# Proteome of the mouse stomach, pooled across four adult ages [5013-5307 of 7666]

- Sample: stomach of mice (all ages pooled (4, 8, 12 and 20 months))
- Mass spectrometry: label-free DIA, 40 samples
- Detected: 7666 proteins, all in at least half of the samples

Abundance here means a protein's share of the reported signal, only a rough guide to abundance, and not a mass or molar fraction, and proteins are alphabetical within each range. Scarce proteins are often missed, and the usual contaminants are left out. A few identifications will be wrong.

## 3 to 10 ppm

| Symbol | Description |
| --- | --- |
| 3110082I17Rik | RIKEN cDNA 3110082I17 gene |
| Aars2 | Alanine--tRNA ligase, mitochondrial |
| Abca12 | Glucosylceramide transporter ABCA12 |
| Abcc4 | ATP-binding cassette sub-family C member 4 |
| Abcd4 | Lysosomal cobalamin transporter ABCD4 |
| Abhd17a | Alpha/beta hydrolase domain-containing protein 17A |
| Abhd17b | Alpha/beta hydrolase domain-containing protein 17B |
| Abitram | Protein Abitram |
| Acp7 | Acid phosphatase type 7 |
| Adcy5 | Adenylate cyclase type 5 |
| Adcy6 | Adenylate cyclase type 6 |
| Adcy9 | Adenylate cyclase type 9 |
| Adnp | Activity-dependent neuroprotector homeobox protein |
| Ahctf1 | Protein ELYS |
| Akr1b7 | Aldo-keto reductase family 1 member B7 |
| Als2 | Alsin |
| Amfr | E3 ubiquitin-protein ligase AMFR |
| Ang | Angiogenin |
| Ankhd1 | Ankyrin repeat and KH domain-containing 1 |
| Ano1 | Anoctamin-1 |
| Ano3 | Anoctamin-3 |
| Anxa9 | Annexin A9 |
| Arfrp1 | ADP-ribosylation factor-related protein 1 |
| Arg2 | Arginase-2, mitochondrial |
| Arhgap32 | Rho GTPase-activating protein 32 |
| Arhgef18 | Rho guanine nucleotide exchange factor 18 |
| Arid1a | AT-rich interactive domain-containing protein 1A |
| Armcx3 | Armadillo repeat-containing X-linked protein 3 |
| Armh3 | Armadillo-like helical domain-containing protein 3 |
| Arrb2 | Beta-arrestin-2 |
| Ascc3 | Activating signal cointegrator 1 complex subunit 3 |
| Atp1b2 | Sodium/potassium-transporting ATPase subunit beta-2 |
| Aven | Cell death regulator Aven |
| Bcap29 | B-cell receptor-associated protein 29 |
| Bcr | Breakpoint cluster region protein |
| Bet1 | BET1 homolog |
| Bin3 | Bridging integrator 3 |
| Bloc1s2 | Biogenesis of lysosome-related organelles complex 1 subunit 2 |
| Bola3 | BolA-like protein 3 |
| Brix1 | Ribosome biogenesis protein BRX1 homolog |
| Bst2 | Bone marrow stromal antigen 2 |
| Btaf1 | B-TFIID TATA-box-binding protein-associated factor 1 |
| C9 | Complement component C9 |
| Ca1 | Carbonic anhydrase 1 |
| Calcoco1 | Calcium-binding and coiled-coil domain-containing protein 1 |
| Casz1 | Zinc finger protein castor homolog 1 |
| Cbfb | Core-binding factor subunit beta |
| Ccdc43 | Coiled-coil domain-containing protein 43 |
| Ccnk | Cyclin-K |
| Ccny | Cyclin-Y |
| Ccpg1 | Cell cycle progression protein 1 |
| Cd209d | CD209 antigen-like protein D |
| Cdc40 | Pre-mRNA-processing factor 17 |
| Cep170b | Centrosomal protein of 170 kDa protein B |
| Cfp | Properdin |
| Cggbp1 | CGG triplet repeat-binding protein 1 |
| Cgnl1 | Cingulin-like protein 1 |
| Chm | Rab proteins geranylgeranyltransferase component A 1 |
| Ciao3 | Cytosolic iron-sulfur assembly component 3 |
| Clmn | Calmin |
| Cnot7 | CCR4-NOT transcription complex subunit 7 |
| Cnrip1 | CB1 cannabinoid receptor-interacting protein 1 |
| Cox11 | Cytochrome c oxidase assembly protein COX11, mitochondrial |
| Cpa2 | Carboxypeptidase A2 |
| Cracr2b | EF-hand calcium-binding domain-containing protein 4A |
| Cradd | Death domain-containing protein CRADD |
| Crispld2 | Cysteine-rich secretory protein LCCL domain-containing 2 |
| Crnkl1 | Crooked neck-like protein 1 |
| Csnk1g3 | Casein kinase I isoform gamma-3 |
| Ctu2 | Cytoplasmic tRNA 2-thiolation protein 2 |
| Cwc22 | Pre-mRNA-splicing factor CWC22 homolog |
| Cyct | Cytochrome c, testis-specific |
| Ddx41 | Probable ATP-dependent RNA helicase DDX41 |
| Ddx56 | Probable ATP-dependent RNA helicase DDX56 |
| Dffa | DNA fragmentation factor subunit alpha |
| Dgkd | Diacylglycerol kinase delta |
| Dkk3 | Dickkopf-related protein 3 |
| Dnaaf10 | Dynein axonemal assembly factor 10 |
| Dnttip2 | Deoxynucleotidyltransferase terminal-interacting protein 2 |
| Dpy19l1 | Protein C-mannosyl-transferase DPY19L1 |
| Dym | Dymeclin |
| Edc3 | Enhancer of mRNA-decapping protein 3 |
| Efnb2 | Ephrin-B2 |
| Eif1a | Eukaryotic translation initiation factor 1A |
| Eif2s3y | Eukaryotic translation initiation factor 2 subunit 3, Y-linked |
| Endou | Uridylate-specific endoribonuclease |
| Ergic2 | Endoplasmic reticulum-Golgi intermediate compartment protein 2 |
| F12 | Coagulation factor XII |
| Fads3 | Fatty acid desaturase 3 |
| Fam241a | Uncharacterized protein FAM241A |
| Fam50a | Protein FAM50A |
| Fbxl15 | F-box/LRR-repeat protein 15 |
| Fbxo21 | F-box only protein 21 |
| Fbxo4 | F-box only protein 4 |
| Fbxo6 | F-box only protein 6 |
| Fcer1g | High affinity immunoglobulin epsilon receptor subunit gamma |
| Fn3k | Fructosamine-3-kinase |
| Fut11 | GDP-fucose protein O-fucosyltransferase 4 |
| Gal3st1 | Galactosylceramide sulfotransferase |
| Galns | N-acetylgalactosamine-6-sulfatase |
| Gas7 | Growth arrest-specific protein 7 |
| Gatb | Glutamyl-tRNA(Gln) amidotransferase subunit B, mitochondrial |
| Gcc1 | GRIP and coiled-coil domain-containing protein 1 |
| Gdpd3 | Lysophospholipase D GDPD3 |
| Gmip | GEM-interacting protein |
| Gnaz | Guanine nucleotide-binding protein G(z) subunit alpha |
| Gng11 | Guanine nucleotide-binding protein G(I)/G(S)/G(O) subunit gamma-11 |
| Gpr180 | Integral membrane protein GPR180 |
| Gpr39 | G-protein coupled receptor 39 |
| Gtf2f2 | General transcription factor IIF subunit 2 |
| Gxylt1 | Glucoside xylosyltransferase 1 |
| H2-Q10 | H-2 class I histocompatibility antigen, Q10 alpha chain |
| Hdac3 | Histone deacetylase 3 |
| Heatr3 | HEAT repeat-containing protein 3 |
| Hemk2 | Methyltransferase HEMK2 |
| Htra1 | Serine protease HTRA1 |
| Ifi204 | Interferon-activable protein 204 |
| Ighv6-3 | Immunoglobulin heavy variable 6-3 |
| Igkv12-41 | Immunoglobulin kappa chain variable 12-41 |
| Igkv2-109 | Immunoglobulin kappa variable 2-109 |
| Igkv5-48 | Immunoglobulin kappa variable 5-48 |
| Igkv8-19 | Immunoglobulin kappa variable 8-19 |
| Igsf8 | Immunoglobulin superfamily member 8 |
| Il18 | Interleukin-18 |
| Il1rn | Interleukin-1 receptor antagonist protein |
| Ina | Alpha-internexin |
| Irf2bpl | Probable E3 ubiquitin-protein ligase IRF2BPL |
| Isca1 | Iron-sulfur cluster assembly 1 homolog, mitochondrial |
| Iws1 | Protein IWS1 homolog |
| Jmjd8 | JmjC domain-containing protein 8 |
| Kdm5c | Lysine-specific demethylase 5C |
| Klhdc7a | Kelch domain-containing protein 7A |
| Klk5 | Kallikrein c |
| Kpna1 | Importin subunit alpha-5 |
| Lmtk2 | Serine/threonine-protein kinase LMTK2 |
| Lonp2 | Lon protease homolog 2, peroxisomal |
| Lpl | Lipoprotein lipase |
| Lrrc8c | Volume-regulated anion channel subunit LRRC8C |
| Lsm1 | U6 snRNA-associated Sm-like protein LSm1 |
| Mapkapk3 | MAP kinase-activated protein kinase 3 |
| Marveld1 | MARVEL domain-containing protein 1 |
| Masp1 | Mannan-binding lectin serine protease 1 |
| Mast4 | Microtubule-associated serine/threonine-protein kinase 4 |
| Mcmbp | Mini-chromosome maintenance complex-binding protein |
| Mief1 | Mitochondrial dynamics protein MID51 |
| Minpp1 | Multiple inositol polyphosphate phosphatase 1 |
| Mkrn2 | E3 ubiquitin-protein ligase makorin-2 |
| Mospd2 | Motile sperm domain-containing protein 2 |
| Mpp2 | MAGUK p55 subfamily member 2 |
| Mrpl54 | Large ribosomal subunit protein mL54 |
| Mrps10 | Small ribosomal subunit protein uS10m |
| Mrps12 | Small ribosomal subunit protein uS12m |
| Mrs2 | Magnesium transporter MRS2 homolog, mitochondrial |
| Mtcl3 | Microtubule cross-linking factor 3 |
| Mterf2 | Transcription termination factor 2, mitochondrial |
| Mtmr14 | Phosphatidylinositol-3,5-bisphosphate 3-phosphatase MTMR14 |
| Myh13 | Myosin, heavy polypeptide 13, skeletal muscle |
| Myh8 | Myosin-8 |
| Myo1g | Unconventional myosin-Ig |
| Naa30 | N-alpha-acetyltransferase 30 |
| Nagpa | N-acetylglucosamine-1-phosphodiester alpha-N-acetylglucosaminidase |
| Ncam2 | Neural cell adhesion molecule 2 |
| Ncbp3 | Nuclear cap-binding protein subunit 3 |
| Ncf4 | Neutrophil cytosol factor 4 |
| Nelfcd | Negative elongation factor D |
| Nipbl | Nipped-B-like protein |
| Nmnat3 | Nicotinamide/nicotinic acid mononucleotide adenylyltransferase 3 |
| Nol9 | Polynucleotide 5'-hydroxyl-kinase NOL9 |
| Nop14 | Nucleolar protein 14 |
| Nos1 | Nitric oxide synthase 1 |
| Nras | GTPase NRas |
| Nrbp1 | Nuclear receptor-binding protein |
| Nup188 | Nucleoporin NUP188 |
| Nup37 | Nucleoporin Nup37 |
| Oma1 | Metalloendopeptidase OMA1, mitochondrial |
| Osbpl10 | Oxysterol-binding protein-related protein 10 |
| P33monox | Putative monooxygenase p33MONOX |
| P3h3 | Prolyl 3-hydroxylase 3 |
| Pank2 | Pantothenate kinase 2, mitochondrial |
| Paqr4 | Progestin and adipoQ receptor family member 4 |
| Pbrm1 | Protein polybromo-1 |
| Pck1 | Phosphoenolpyruvate carboxykinase, cytosolic [GTP] |
| Pcsk1 | Neuroendocrine convertase 1 |
| Pde4dip | Myomegalin |
| Pdf | Peptide deformylase, mitochondrial |
| Pes1 | Pescadillo homolog |
| Pick1 | PRKCA-binding protein |
| Pik3r1 | Phosphatidylinositol 3-kinase regulatory subunit alpha |
| Pkd2 | Polycystin-2 |
| Pkhd1 | Fibrocystin |
| Pla2g15 | Lysosomal phospholipase A and acyltransferase |
| Plcl1 | Inactive phospholipase C-like protein 1 |
| Plekho2 | Pleckstrin homology domain-containing family O member 2 |
| Pm20d2 | Xaa-Arg dipeptidase |
| Prcc | Papillary Renal Cell carcinoma (Translocation-associated) |
| Prps1l1 | Ribose-phosphate diphosphokinase |
| Psmg3 | Proteasome assembly chaperone 3 |
| Ptges | Prostaglandin E synthase |
| Q8C3W1 | Uncharacterized protein C1orf198 homolog |
| Q9D7E4 | UPF0449 protein C19orf25 homolog |
| Rab2b | Ras-related protein Rab-2B |
| Rab43 | Ras-related protein Rab-43 |
| Rabgap1l | Rab GTPase-activating protein 1-like |
| Ranbp10 | Ran-binding protein 10 |
| Raph1 | Ras association (RalGDS/AF-6) and pleckstrin homology domains 1 |
| Rbm17 | Splicing factor 45 |
| Rbm28 | RNA-binding protein 28 |
| Rbm6 | RNA-binding motif protein 6 |
| Rbpms2 | RNA-binding protein with multiple splicing 2 |
| Reps1 | RalBP1-associated Eps domain-containing protein 1 |
| Riox2 | Ribosomal oxygenase 2 |
| Rnf121 | E3 ubiquitin ligase Rnf121 |
| Rnf123 | E3 ubiquitin-protein ligase RNF123 |
| Rnf13 | E3 ubiquitin-protein ligase RNF13 |
| Rnf149 | E3 ubiquitin-protein ligase RNF149 |
| Rnf20 | E3 ubiquitin-protein ligase BRE1A |
| Rnf40 | E3 ubiquitin-protein ligase BRE1B |
| Rrp1b | Ribosomal RNA processing protein 1 homolog B |
| Rrs1 | Ribosome biogenesis regulatory protein homolog |
| S100a1 | Protein S100-A1 |
| Sbf2 | Myotubularin-related protein 13 |
| Scoc | Short coiled-coil protein |
| Scrn3 | Secernin-3 |
| Sec14l1 | SEC14-like protein 1 |
| Semg1 | Semenogelin 1 |
| Serpinb3b | Serine (or cysteine) peptidase inhibitor, clade B (ovalbumin), member 3B |
| Sh3kbp1 | SH3 domain-containing kinase-binding protein 1 |
| Sh3yl1 | SH3 domain-containing YSC84-like protein 1 |
| Slc12a4 | Solute carrier family 12 member 4 |
| Slc15a4 | Solute carrier family 15 member 4 |
| Slc1a5 | Neutral amino acid transporter B(0) |
| Slc25a21 | Mitochondrial 2-oxodicarboxylate carrier |
| Slc30a9 | Proton-coupled zinc antiporter SLC30A9, mitochondrial |
| Slc35a2 | UDP-galactose translocator |
| Slc4a1 | Band 3 anion transport protein |
| Slc5a1 | Sodium/glucose cotransporter 1 |
| Slc66a3 | Solute carrier family 66 member 3 |
| Smad4 | Mothers against decapentaplegic homolog 4 |
| Smg6 | Telomerase-binding protein EST1A |
| Smim20 | Small integral membrane protein 20 |
| Smndc1 | Survival of motor neuron-related-splicing factor 30 |
| Smpd1 | Sphingomyelin phosphodiesterase |
| Snap91 | Clathrin coat assembly protein AP180 |
| Snx7 | Sorting nexin-7 |
| Sp100 | Nuclear autoantigen Sp-100 |
| Spast | Spastin |
| Spats2l | SPATS2-like protein |
| Specc1l | Cytospin-A |
| Stab1 | Stabilin-1 |
| Stk25 | Serine/threonine-protein kinase 25 |
| Stk38l | Serine/threonine-protein kinase 38-like |
| Svip | Small VCP/p97-interacting protein |
| Synj1 | Synaptojanin-1 |
| Synpo | Synaptopodin |
| Synrg | Synergin gamma |
| Tcn2 | Transcobalamin-2 |
| Tefm | Transcription elongation factor, mitochondrial |
| Thoc6 | THO complex subunit 6 homolog |
| Timm10b | Mitochondrial import inner membrane translocase subunit Tim10 B |
| Timm17a | Mitochondrial import inner membrane translocase subunit Tim17-A |
| Tmem168 | Transmembrane protein 168 |
| Tmem176a | Transmembrane protein 176A |
| Tmem222 | Transmembrane protein 222 |
| Tmem87a | Transmembrane protein 87A |
| Tmod1 | Tropomodulin-1 |
| Tmod2 | Tropomodulin-2 |
| Tor2a | Torsin-2A |
| Trim65 | E3 ubiquitin-protein ligase TRIM65 |
| Trmt5 | tRNA (guanine(37)-N(1))-methyltransferase |
| Trmt6 | tRNA (adenine(58)-N(1))-methyltransferase non-catalytic subunit TRM6 |
| Trpm4 | Transient receptor potential cation channel subfamily M member 4 |
| Tsen34 | tRNA-splicing endonuclease subunit Sen34 |
| Ttc7a | Tetratricopeptide repeat protein 7A |
| Tusc3 | Dolichyl-diphosphooligosaccharide--protein glycosyltransferase subunit TUSC3 |
| Txlna | Alpha-taxilin |
| Ubap1 | Ubiquitin-associated protein 1 |
| Ubp1 | Upstream-binding protein 1 |
| Ucp2 | Dicarboxylate carrier UCP2 |
| Urah | 5-hydroxyisourate hydrolase |
| Uros | Uroporphyrinogen-III synthase |
| Vars2 | Valine--tRNA ligase, mitochondrial |
| Vrk3 | Serine/threonine-protein kinase VRK3 |
| Vsnl1 | Visinin-like protein 1 |
| Wdr36 | WD repeat domain 36 |
| Wdr45 | WD repeat domain phosphoinositide-interacting protein 4 |
| Wdr7 | WD repeat-containing protein 7 |
| Wdr74 | WD repeat-containing protein 74 |
| Wipf1 | WAS/WASL-interacting protein family member 1 |
| Wrnip1 | ATPase WRNIP1 |
| Xab2 | Pre-mRNA-splicing factor SYF1 |
| Yif1b | Protein YIF1B |
| Zc3h4 | Zinc finger CCCH domain-containing protein 4 |
| Zfyve1 | Zinc finger FYVE domain-containing protein 1 |
| Zmiz1 | Zinc finger MIZ domain-containing protein 1 |
| Znf638 | Zinc finger protein 638 |